## RAB21, Ras-related protein Rab-21 in Equus caballus [A0A9L0SAU6]

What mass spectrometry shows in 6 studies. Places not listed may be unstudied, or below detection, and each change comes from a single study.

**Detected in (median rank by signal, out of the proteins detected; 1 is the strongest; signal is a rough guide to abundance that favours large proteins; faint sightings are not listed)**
* superficial digital flexor tendon — rank 810 of 4600 (1 study)
* common digital extensor tendon — rank 800 of 3800 (1 study)
* deep digital flexor tendon — rank 860 of 3900 (1 study)
* right ventricle — rank 1400 of 4600 (1 study)
* left ventricle — rank 1400 of 3600 (2 studies, 1400 to 1500)
* articular cartilage — rank 1300 of 3000 (1 study)
* left atrium — rank 1500 of 3800 (2 studies, 1300 to 1700)
* right atrium — rank 1700 of 3900 (2 studies, 1600 to 1700)
* myofibroblasts — rank 1600 of 3200 (1 study)
* endometrium — rank 1300 of 2000 (1 study)